**Cer 18:1;O/22:0**

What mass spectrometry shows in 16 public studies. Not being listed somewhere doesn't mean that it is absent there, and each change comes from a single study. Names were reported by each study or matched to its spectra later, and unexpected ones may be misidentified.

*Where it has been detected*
blood plasma (Homo sapiens)  3 studies
liver (Mus musculus)  2 studies
blood plasma (Mus musculus)  2 studies
17CM98 cells (Canis lupus familiaris)  1 study
Abram cells (Canis lupus familiaris)  1 study
Angus cells (Canis lupus familiaris)  1 study
CML6M cells (Canis lupus familiaris)  1 study
D17 cells (Canis lupus familiaris)  1 study
Gracie cells (Canis lupus familiaris)  1 study
Jones cells (Canis lupus familiaris)  1 study
OS24 cells (Canis lupus familiaris)  1 study
OSA8 cells (Canis lupus familiaris)  1 study
PARKS cells (Canis lupus familiaris)  1 study
Tyler1 cells (Canis lupus familiaris)  1 study
Tyler2 cells (Canis lupus familiaris)  1 study
skeletal muscle (Danio rerio)  1 study
liver (Homo sapiens)  1 study
urine (Homo sapiens)  1 study
subcutaneous adipose tissue (Homo sapiens)  1 study
visceral adipose tissue (Homo sapiens)  1 study
bone (Homo sapiens)  1 study
aortic valve (Homo sapiens)  1 study
dorsolateral prefrontal cortex (Homo sapiens)  1 study
HT-1080 cells (Homo sapiens)  1 study
heart ventricle (Mus musculus)  1 study
bone marrow-derived macrophages (Mus musculus)  1 study

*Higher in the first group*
tricuspid aortic valve tissue from female patients with fibro-calcific aortic valve disease; fibrotic vs mildly diseased section: 6.8-fold (n=6)
tricuspid aortic valve tissue from female patients with fibro-calcific aortic valve disease; calcific vs mildly diseased section: 7.6-fold (n=6)
tricuspid aortic valve tissue from male patients with fibro-calcific aortic valve disease; calcific vs mildly diseased section: 2.6-fold (n=8)
bicuspid aortic valve tissue from female patients with fibro-calcific aortic valve disease; calcific vs mildly diseased section: 4.6-fold (n=4)
bicuspid aortic valve tissue from male patients with fibro-calcific aortic valve disease; calcific vs mildly diseased section: 3-fold (n=4)
bone marrow-derived macrophages from mice; LPS plus IFNγ vs untreated: 1.8-fold (n=4)
liver biopsies from human patients; NASH vs normal liver: 1.5-fold (n=20)
liver of adult male C57BL/6J mice; serine/glycine-free vs control low fat diet, both with vehicle: 2.2-fold (n=10)
liver of adult male C57BL/6J mice; high fat diet vs low fat diet, both with vehicle: 2.1-fold (n=10)
paw skin of adult male C57BL/6J mice; serine/glycine-free vs complete high fat diet, both with vehicle: 2.2-fold (n=12)

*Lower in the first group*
ventricles of approximately 20-week-old female FVB/N mice; caPI3K transgene (heterozygous) vs non-transgenic, females: 1.6-fold (n=9)